**Plasmodium berghei eukaryotic initiation factor 4a, putative (PBANKA_1331900)**

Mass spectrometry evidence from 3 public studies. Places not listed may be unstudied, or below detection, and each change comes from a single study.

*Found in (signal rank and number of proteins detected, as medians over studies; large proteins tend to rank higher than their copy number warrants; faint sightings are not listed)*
- zygotes  rank 42 of 1200 (1 study)
- salivary gland (Anopheles gambiae with Plasmodium berghei)  rank 780 of 3000 (1 study)
- schizonts  rank 900 of 1800 (1 study)